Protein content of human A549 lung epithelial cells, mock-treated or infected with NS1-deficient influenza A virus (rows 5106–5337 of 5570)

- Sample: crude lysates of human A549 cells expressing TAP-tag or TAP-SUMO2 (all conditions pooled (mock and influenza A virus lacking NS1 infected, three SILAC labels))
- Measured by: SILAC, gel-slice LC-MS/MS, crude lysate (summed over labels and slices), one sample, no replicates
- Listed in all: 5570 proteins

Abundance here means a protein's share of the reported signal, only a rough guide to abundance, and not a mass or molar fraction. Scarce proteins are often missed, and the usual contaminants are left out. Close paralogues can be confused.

- KAT6A (Histone acetyltransferase KAT6A) [Q92794]  0.98 ppm
- FASTKD1 (FAST kinase domain-containing protein 1, mitochondrial) [Q53R41]  0.98 ppm
- DLGAP4 (Disks large-associated protein 4) [Q9Y2H0]  0.98 ppm
- MPV17L2 (Mpv17-like protein 2) [Q567V2]  0.98 ppm
- PLAU (Urokinase-type plasminogen activator) [P00749]  0.97 ppm
- PXMP4 (Peroxisomal membrane protein 4) [Q9Y6I8]  0.96 ppm
- CEP20 (Centrosomal protein 20) [Q96NB1]  0.96 ppm
- ZDHHC12 (Palmitoyltransferase ZDHHC12) [Q96GR4]  0.96 ppm
- NCALD (Neurocalcin-delta) [P61601]  0.96 ppm
- SLC25A51/SLC25A52 (Mitochondrial nicotinamide adenine dinucleotide transporter SLC25A51) [Q9H1U9]  0.95 ppm
- TEX30 (Testis-expressed protein 30) [Q5JUR7]  0.95 ppm
- CACUL1 (CDK2-associated and cullin domain-containing protein 1) [Q86Y37]  0.95 ppm
- ZFYVE21 (Zinc finger FYVE domain-containing protein 21) [Q9BQ24]  0.95 ppm
- PHLDA3 (Pleckstrin homology-like domain family A member 3) [Q9Y5J5]  0.95 ppm
- BCAS3 (BCAS3 microtubule associated cell migration factor) [Q9H6U6]  0.94 ppm
- NAGLU (Alpha-N-acetylglucosaminidase) [P54802]  0.94 ppm
- CDKN2C (Cyclin-dependent kinase 4 inhibitor C) [P42773]  0.94 ppm
- MBP (Myelin basic protein) [F5H7N4]  0.94 ppm
- ATG9A (Autophagy-related protein 9A) [Q7Z3C6]  0.94 ppm
- SSH1 (Protein phosphatase Slingshot homolog 1) [Q8WYL5]  0.94 ppm
- PDCD4 (Programmed cell death protein 4) [Q53EL6]  0.93 ppm
- PLXND1 (Plexin-D1) [Q9Y4D7]  0.93 ppm
- TMEM222 (Transmembrane protein 222) [Q9H0R3]  0.93 ppm
- PLEKHG3 (Pleckstrin homology domain-containing family G member 3) [A1L390]  0.93 ppm
- MED31 (Mediator of RNA polymerase II transcription subunit 31) [Q9Y3C7]  0.93 ppm
- WAPL (Wings apart-like protein homolog) [Q7Z5K2]  0.93 ppm
- POLR3C (DNA-directed RNA polymerase III subunit RPC3) [Q9BUI4]  0.93 ppm
- HAUS7 (HAUS augmin-like complex subunit 7) [Q99871]  0.92 ppm
- MED24 (Mediator of RNA polymerase II transcription subunit 24) [O75448]  0.92 ppm
- RBL1 (Retinoblastoma-like protein 1) [P28749]  0.92 ppm
- TSPAN13 (Tetraspanin-13) [O95857]  0.92 ppm
- ZFC3H1 (Zinc finger C3H1 domain-containing protein) [O60293]  0.92 ppm
- CMC2 (COX assembly mitochondrial protein 2 homolog) [Q9NRP2]  0.92 ppm
- ANKRD46 (Ankyrin repeat domain-containing protein 46) [Q86W74]  0.91 ppm
- OFD1 (Centriole and centriolar satellite protein OFD1) [O75665]  0.91 ppm
- GRK2/GRK3 (Beta-adrenergic receptor kinase 1) [P25098]  0.91 ppm
- CDC40 (Pre-mRNA-processing factor 17) [O60508]  0.91 ppm
- SP100 (Nuclear autoantigen Sp-100) [P23497]  0.91 ppm
- CENPU (Centromere protein U) [Q71F23]  0.9 ppm
- ZNF316 (Zinc finger protein 316) [A6NFI3]  0.9 ppm
- ARHGAP21 (Rho GTPase-activating protein 21) [Q5T5U3]  0.9 ppm
- ROR1 (Inactive tyrosine-protein kinase transmembrane receptor ROR1) [Q01973]  0.9 ppm
- PHF23 (PHD finger protein 23) [Q9BUL5]  0.9 ppm
- STX18 (Syntaxin-18) [Q9P2W9]  0.9 ppm
- RNF123 (E3 ubiquitin-protein ligase RNF123) [Q5XPI4]  0.89 ppm
- SNRNP35 (U11/U12 small nuclear ribonucleoprotein 35 kDa protein) [Q16560]  0.88 ppm
- KIF13A (Kinesin-like protein KIF13A) [Q9H1H9]  0.88 ppm
- TBC1D17 (TBC1 domain family member 17) [Q9HA65]  0.87 ppm
- DNASE2 (Deoxyribonuclease-2-alpha) [O00115]  0.87 ppm
- LRRC7 (Leucine-rich repeat-containing protein 7) [Q96NW7]  0.87 ppm
- NFATC2IP (NFATC2-interacting protein) [Q8NCF5]  0.87 ppm
- CYBRD1 (Plasma membrane ascorbate-dependent reductase CYBRD1) [Q53TN4]  0.87 ppm
- LENG1 (Leukocyte receptor cluster member 1) [Q96BZ8]  0.86 ppm
- PIGL (N-acetylglucosaminyl-phosphatidylinositol de-N-acetylase) [Q9Y2B2]  0.86 ppm
- PHAF1 (Phagosome assembly factor 1) [Q9BSU1]  0.86 ppm
- IFT20 (Intraflagellar transport protein 20 homolog) [Q8IY31]  0.86 ppm
- ACYP2 (Acylphosphatase-2) [P14621]  0.86 ppm
- BICRA (BRD4-interacting chromatin-remodeling complex-associated protein) [Q9NZM4]  0.86 ppm
- CA13 (Carbonic anhydrase 13) [Q8N1Q1]  0.86 ppm
- SMARCD1 (SWI/SNF-related matrix-associated actin-dependent regulator of chromatin subfamily D member 1) [Q96GM5]  0.86 ppm
- ASDURF (ASNSD1 upstream open reading frame protein) [L0R819]  0.85 ppm
- ZNF24 (Zinc finger protein 24) [P17028]  0.85 ppm
- SLC33A1 (Acetyl-coenzyme A transporter 1) [O00400]  0.85 ppm
- HELZ (Probable helicase with zinc finger domain) [P42694]  0.85 ppm
- SLC25A44 (Solute carrier family 25 member 44) [Q96H78]  0.85 ppm
- CLP1 (Polyribonucleotide 5'-hydroxyl-kinase Clp1) [Q92989]  0.85 ppm
- ARNT (Aryl hydrocarbon receptor nuclear translocator) [P27540]  0.85 ppm
- RARS2 (Probable arginine--tRNA ligase, mitochondrial) [Q5T160]  0.84 ppm
- RBBP8 (DNA endonuclease RBBP8) [Q99708]  0.84 ppm
- BIRC5 (Baculoviral IAP repeat-containing protein 5) [O15392]  0.84 ppm
- RBCK1 (RanBP-type and C3HC4-type zinc finger-containing protein 1) [Q9BYM8]  0.84 ppm
- FBXO3 (F-box only protein 3) [Q9UK99]  0.84 ppm
- C1orf50 (Uncharacterized protein C1orf50) [Q9BV19]  0.84 ppm
- POLR1H (DNA-directed RNA polymerase I subunit RPA12) [Q9P1U0]  0.84 ppm
- BDH1 (D-beta-hydroxybutyrate dehydrogenase, mitochondrial) [Q02338]  0.83 ppm
- SCD5 (Stearoyl-CoA desaturase 5) [Q86SK9]  0.83 ppm
- SKA2 (Spindle and kinetochore-associated protein 2) [Q8WVK7]  0.83 ppm
- MYO9A (Unconventional myosin-IXa) [B2RTY4]  0.83 ppm
- ANKRD52 (Serine/threonine-protein phosphatase 6 regulatory ankyrin repeat subunit C) [Q8NB46]  0.83 ppm
- PARP16 (Protein mono-ADP-ribosyltransferase PARP16) [Q8N5Y8]  0.83 ppm
- NGLY1 (Peptide-N(4)-(N-acetyl-beta-glucosaminyl)asparagine amidase) [Q96IV0]  0.82 ppm
- EXOG (Nuclease EXOG, mitochondrial) [Q9Y2C4]  0.82 ppm
- ANKRD22 (Ankyrin repeat domain-containing protein 22) [Q5VYY1]  0.81 ppm
- SLC25A35 (Solute carrier family 25 member 35) [Q3KQZ1]  0.81 ppm
- NUCKS1 (Nuclear ubiquitous casein and cyclin-dependent kinase substrate 1) [Q9H1E3]  0.8 ppm
- MED7 (Mediator of RNA polymerase II transcription subunit 7) [O43513]  0.8 ppm
- NEPRO (Nucleolus and neural progenitor protein) [Q6NW34]  0.8 ppm
- SNX18 (Sorting nexin-18) [Q96RF0]  0.8 ppm
- RBM5 (RNA-binding protein 5) [P52756]  0.8 ppm
- MIDEAS (Mitotic deacetylase-associated SANT domain protein) [Q6PJG2]  0.79 ppm
- RIPK1 (Receptor-interacting serine/threonine-protein kinase 1) [Q13546]  0.79 ppm
- SLC52A2/SLC52A1 (Solute carrier family 52, riboflavin transporter, member 2) [Q9HAB3]  0.79 ppm
- KDM2A (Lysine-specific demethylase 2A) [Q9Y2K7]  0.79 ppm
- ACTR5 (Actin-related protein 5) [Q9H9F9]  0.79 ppm
- PCLAF (PCNA-associated factor) [Q15004]  0.79 ppm
- SRGAP1 (SLIT-ROBO Rho GTPase-activating protein 1) [Q7Z6B7]  0.79 ppm
- CYRIA (CYFIP-related Rac1 interactor A) [Q9H0Q0]  0.78 ppm
- NDUFAF1 (Complex I intermediate-associated protein 30, mitochondrial) [Q9Y375]  0.78 ppm
- CMPK2 (UMP-CMP kinase 2, mitochondrial) [Q5EBM0]  0.78 ppm
- SVIP (Small VCP/p97-interacting protein) [Q8NHG7]  0.78 ppm
- GTF2H4 (General transcription factor IIH subunit 4) [Q92759]  0.78 ppm
- FHL3 (Four and a half LIM domains protein 3) [Q13643]  0.77 ppm
- ATP2B4/ATP2B2 (Plasma membrane calcium-transporting ATPase 4) [P23634]  0.77 ppm
- FEZ2 (Fasciculation and elongation protein zeta-2) [Q9UHY8]  0.77 ppm
- PLSCR3 (Phospholipid scramblase 3) [Q9NRY6]  0.77 ppm
- PLEKHF1 (Pleckstrin homology domain-containing family F member 1) [Q96S99]  0.77 ppm
- DNAJC1 (DnaJ homolog subfamily C member 1) [Q96KC8]  0.77 ppm
- WDR54 (WD repeat-containing protein 54) [Q9H977]  0.76 ppm
- AMBRA1 (Activating molecule in BECN1-regulated autophagy protein 1) [Q9C0C7]  0.76 ppm
- RNF141 (RING finger protein 141) [Q8WVD5]  0.76 ppm
- GRPEL2 (GrpE protein homolog 2, mitochondrial) [Q8TAA5]  0.76 ppm
- AMN1 (Protein AMN1 homolog) [Q8IY45]  0.75 ppm
- KCTD12 (BTB/POZ domain-containing protein KCTD12) [Q96CX2]  0.75 ppm
- KATNBL1 (KATNB1-like protein 1) [Q9H079]  0.75 ppm
- MTA3 (Metastasis-associated protein MTA3) [Q9BTC8]  0.75 ppm
- CEP350 (Centrosome-associated protein 350) [Q5VT06]  0.75 ppm
- RASSF2/RASSF4 (Ras association domain-containing protein 2) [P50749]  0.75 ppm
- NTAQ1 (Protein N-terminal glutamine amidohydrolase) [Q96HA8]  0.75 ppm
- SAMD9L (Sterile alpha motif domain-containing protein 9-like) [Q8IVG5]  0.74 ppm
- RALGAPA1 (Ral GTPase-activating protein subunit alpha-1) [Q6GYQ0]  0.74 ppm
- CXorf38 (Uncharacterized protein CXorf38) [Q8TB03]  0.74 ppm
- TMF1 (TATA element modulatory factor) [P82094]  0.73 ppm
- COL4A1/COL4A5 (Collagen alpha-1(IV) chain) [P02462]  0.73 ppm
- MRM2 (rRNA methyltransferase 2, mitochondrial) [Q9UI43]  0.72 ppm
- SLAIN2 (SLAIN motif-containing protein 2) [Q9P270]  0.72 ppm
- VPS52 (Vacuolar protein sorting-associated protein 52 homolog) [Q8N1B4]  0.72 ppm
- DAB2 (Disabled homolog 2) [P98082]  0.72 ppm
- TMEM9 (Proton-transporting V-type ATPase complex assembly regulator TMEM9) [Q9P0T7]  0.72 ppm
- ANGEL2 (Protein angel homolog 2) [Q5VTE6]  0.72 ppm
- ZWILCH (Protein zwilch homolog) [Q9H900]  0.72 ppm
- WDFY3 (WD repeat and FYVE domain-containing protein 3) [Q8IZQ1]  0.72 ppm
- C15orf61 (Uncharacterized protein C15orf61) [A6NNL5]  0.71 ppm
- C5orf24 (UPF0461 protein C5orf24) [Q7Z6I8]  0.71 ppm
- AJUBA (LIM domain-containing protein ajuba) [Q96IF1]  0.71 ppm
- KMT2D (Histone-lysine N-methyltransferase 2D) [O14686]  0.71 ppm
- NEDD1 (Protein NEDD1) [Q8NHV4]  0.7 ppm
- CHTF18 (Chromosome transmission fidelity protein 18 homolog) [Q8WVB6]  0.7 ppm
- MPC1 (Mitochondrial pyruvate carrier 1) [Q9Y5U8]  0.7 ppm
- GTF2H2C/GTF2H2 (General transcription factor IIH subunit 2-like protein) [Q6P1K8]  0.69 ppm
- ALKBH6 (Probable RNA/DNA demethylase ALKBH6) [Q3KRA9]  0.69 ppm
- TAB1 (TGF-beta-activated kinase 1 and MAP3K7-binding protein 1) [Q15750]  0.69 ppm
- CIB1 (Calcium and integrin-binding protein 1) [Q99828]  0.69 ppm
- NME6 (Nucleoside diphosphate kinase 6) [O75414]  0.69 ppm
- COPZ2 (Coatomer subunit zeta-2) [Q9P299]  0.69 ppm
- RC3H1 (Roquin-1) [Q5TC82]  0.69 ppm
- KIF20A (Kinesin-like protein KIF20A) [O95235]  0.68 ppm
- BRD7 (Bromodomain-containing protein 7) [Q9NPI1]  0.68 ppm
- GXYLT1 (Glucoside xylosyltransferase 1) [Q4G148]  0.68 ppm
- CSNK1G1 (Casein kinase I isoform gamma-1) [Q9HCP0]  0.68 ppm
- TMEM132A (Transmembrane protein 132A) [Q24JP5]  0.68 ppm
- GPALPP1 (GPALPP motifs-containing protein 1) [Q8IXQ4]  0.68 ppm
- CA2 (Carbonic anhydrase 2) [P00918]  0.67 ppm
- NINJ1 (Ninjurin-1) [Q92982]  0.67 ppm
- PCCB (Propionyl-CoA carboxylase beta chain, mitochondrial) [P05166]  0.67 ppm
- TAF12 (Transcription initiation factor TFIID subunit 12) [Q16514]  0.67 ppm
- PPP1R11 (E3 ubiquitin-protein ligase PPP1R11) [O60927]  0.66 ppm
- TTC21B (Tetratricopeptide repeat protein 21B) [Q7Z4L5]  0.66 ppm
- SMDT1 (Essential MCU regulator, mitochondrial) [Q9H4I9]  0.66 ppm
- PCNT (Pericentrin) [O95613]  0.66 ppm
- AGA (N(4)-(beta-N-acetylglucosaminyl)-L-asparaginase) [P20933]  0.66 ppm
- HAUS5 (HAUS augmin-like complex subunit 5) [O94927]  0.66 ppm
- TATDN3 (Deoxyribonuclease TATDN3) [Q17R31]  0.65 ppm
- MLLT11 (Protein AF1q) [Q13015]  0.65 ppm
- TLCD3A (TLC domain-containing protein 3A) [Q8TBR7]  0.65 ppm
- USP13 (Ubiquitin carboxyl-terminal hydrolase 13) [Q92995]  0.65 ppm
- SIRT2 (NAD-dependent protein deacetylase sirtuin-2) [Q8IXJ6]  0.64 ppm
- CXCL5 (C-X-C motif chemokine 5) [P42830]  0.64 ppm
- BCAS4 (Breast carcinoma-amplified sequence 4) [Q8TDM0]  0.64 ppm
- PPP3R1 (Calcineurin subunit B type 1) [P63098]  0.64 ppm
- RSBN1L (Lysine-specific demethylase RSBN1L) [Q6PCB5]  0.63 ppm
- PIEZO1 (Piezo-type mechanosensitive ion channel component 1) [Q92508]  0.63 ppm
- EI24 (Etoposide-induced protein 2.4 homolog) [O14681]  0.63 ppm
- AGO1/AGO4 (Protein argonaute-1) [Q9UL18]  0.63 ppm
- TSC1 (Hamartin) [Q92574]  0.63 ppm
- DENND5B (DENN domain-containing protein 5B) [Q6ZUT9]  0.63 ppm
- MND1 (Meiotic nuclear division protein 1 homolog) [Q9BWT6]  0.62 ppm
- AP4B1 (AP-4 complex subunit beta-1) [Q9Y6B7]  0.62 ppm
- AMD1 (S-adenosylmethionine decarboxylase proenzyme) [P17707]  0.62 ppm
- FBXL18 (F-box/LRR-repeat protein 18) [Q96ME1]  0.62 ppm
- CRIM1 (Cysteine-rich motor neuron 1 protein) [Q9NZV1]  0.62 ppm
- DOLK (Dolichol kinase) [Q9UPQ8]  0.62 ppm
- LTBR (Tumor necrosis factor receptor superfamily member 3) [P36941]  0.61 ppm
- ZNF629 (Zinc finger protein 629) [Q9UEG4]  0.61 ppm
- NUSAP1 (Nucleolar and spindle-associated protein 1) [Q9BXS6]  0.61 ppm
- SNX4 (Sorting nexin-4) [O95219]  0.61 ppm
- IFRD2 (Interferon-related developmental regulator 2) [Q12894]  0.61 ppm
- CHML (Rab proteins geranylgeranyltransferase component A 2) [P26374]  0.61 ppm
- DYRK1A/DYRK1B (Dual specificity tyrosine-phosphorylation-regulated kinase 1A) [Q13627]  0.6 ppm
- ZBTB11 (Zinc finger and BTB domain-containing protein 11) [O95625]  0.6 ppm
- ZNF800 (Zinc finger protein 800) [Q2TB10]  0.6 ppm
- P3H3 (Prolyl 3-hydroxylase 3) [Q8IVL6]  0.6 ppm
- NRF1 (Nuclear respiratory factor 1) [Q16656]  0.6 ppm
- KMT2A (Histone-lysine N-methyltransferase 2A) [Q03164]  0.6 ppm
- TTI2 (TELO2-interacting protein 2) [Q6NXR4]  0.59 ppm
- MACROD1 (ADP-ribose glycohydrolase MACROD1) [Q9BQ69]  0.59 ppm
- DCUN1D4 (DCN1-like protein 4) [Q92564]  0.59 ppm
- AARS2 (Alanine--tRNA ligase, mitochondrial) [Q5JTZ9]  0.59 ppm
- TMEM127 (Transmembrane protein 127) [O75204]  0.59 ppm
- RILPL1 (RILP-like protein 1) [Q5EBL4]  0.59 ppm
- TMEM120A (Transmembrane protein 120A) [Q9BXJ8]  0.59 ppm
- SMG5 (Nonsense-mediated mRNA decay factor SMG5) [Q9UPR3]  0.58 ppm
- FKBP7 (Peptidyl-prolyl cis-trans isomerase FKBP7) [Q9Y680]  0.58 ppm
- RSBN1 (Lysine-specific demethylase 9) [Q5VWQ0]  0.58 ppm
- IL6ST (Interleukin-6 receptor subunit beta) [P40189]  0.58 ppm
- SLC25A26 (Mitochondrial S-adenosylmethionine carrier protein) [Q70HW3]  0.58 ppm
- MTRR (Methionine synthase reductase) [Q9UBK8]  0.57 ppm
- CLIC5/CLIC6 (Chloride intracellular channel protein 5) [Q9NZA1]  0.57 ppm
- FLRT3 (Leucine-rich repeat transmembrane protein FLRT3) [Q9NZU0]  0.57 ppm
- F8A1 (40-kDa huntingtin-associated protein) [P23610]  0.57 ppm
- CTDSP1 (Carboxy-terminal domain RNA polymerase II polypeptide A small phosphatase 1) [Q9GZU7]  0.56 ppm
- MARF1 (Meiosis regulator and mRNA stability factor 1) [Q9Y4F3]  0.56 ppm
- PLEKHA6 (Pleckstrin homology domain-containing family A member 6) [Q9Y2H5]  0.56 ppm
- STYX (Serine/threonine/tyrosine-interacting protein) [Q8WUJ0]  0.56 ppm
- CNTNAP1 (Contactin-associated protein 1) [P78357]  0.56 ppm
- EHHADH (Peroxisomal bifunctional enzyme) [Q08426]  0.56 ppm
- GID4 (Glucose-induced degradation protein 4 homolog) [Q8IVV7]  0.56 ppm
- B9D1 (B9 domain-containing protein 1) [Q9UPM9]  0.56 ppm
- WDR73 (Integrator complex assembly factor WDR73) [Q6P4I2]  0.55 ppm
- HMGXB4 (HMG domain-containing protein 4) [Q9UGU5]  0.55 ppm
- LDOC1 (Protein LDOC1) [O95751]  0.55 ppm
- SSNA1 (Microtubule nucleation factor SSNA1) [O43805]  0.55 ppm
- ZNF318 (Zinc finger protein 318) [Q5VUA4]  0.55 ppm
- MAGI3 (Membrane-associated guanylate kinase, WW and PDZ domain-containing protein 3) [Q5TCQ9]  0.55 ppm
- LRMDA (Leucine-rich melanocyte differentiation-associated protein) [Q9H2I8]  0.55 ppm
- DOCK11 (Dedicator of cytokinesis protein 11) [Q5JSL3]  0.55 ppm
- URGCP (Up-regulator of cell proliferation) [Q8TCY9]  0.54 ppm
- ZNF324B/ZNF324 (Zinc finger protein 324B) [Q6AW86]  0.54 ppm
- HSPG2 (Basement membrane-specific heparan sulfate proteoglycan core protein) [P98160]  0.54 ppm
- EEF2K (Eukaryotic elongation factor 2 kinase) [O00418]  0.54 ppm
- KAT2A (Histone acetyltransferase KAT2A) [Q92830]  0.54 ppm
- GLI2 (Zinc finger protein GLI2) [P10070]  0.53 ppm
- THAP11 (THAP domain-containing protein 11) [Q96EK4]  0.53 ppm